Title: ldha – L-lactate dehydrogenase A chain in Danio rerio

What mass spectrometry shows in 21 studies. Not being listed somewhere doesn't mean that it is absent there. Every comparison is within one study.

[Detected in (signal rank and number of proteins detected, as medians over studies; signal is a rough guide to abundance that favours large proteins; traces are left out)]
* heart atrium	#11 of 830 (1 study)
* atrium	#32 of 5300 (1 study)
* ventricle	#85 of 5000 (1 study)
* retina	#61 of 1300 (1 study)
* brain	#75 of 800 (1 study)
* heart	#140 of 1200 (1 study)
* heart ventricle	#110 of 440 (1 study)
* larval trunk	#390 of 5700 (1 study)
* telencephalon	#160 of 700 (1 study)
* PAC2 cells	#540 of 6400 (1 study)
* eye	#280 of 1700 (2 studies, 250 to 300)
* tectum and habenula	#200 of 720 (1 study)
* medulla oblongata	#180 of 580 (1 study)
* larva	#280 of 1300 (3 studies, 130 to 520)
* embryo	#1000 of 5700 (2 studies, 400 to 1600)
* testis	#510 of 1100 (1 study)
* liver	#960 of 3000 (2 studies, 280 to 1600)
* sperm	#2500 of 4700 (1 study)

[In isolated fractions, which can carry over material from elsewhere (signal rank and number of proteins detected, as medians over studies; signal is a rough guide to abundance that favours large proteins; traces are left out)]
* brain, myelin	#91 of 480 (1 study)
* lens, cortex	#310 of 1600 (1 study)
* lens, nucleus	#450 of 1500 (1 study)

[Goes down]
* day 28 (late stationary phase) vs day 4 (early exponential phase) — zebrafish PAC2 embryonic cell line cultured cells — 1.5-fold (n=3)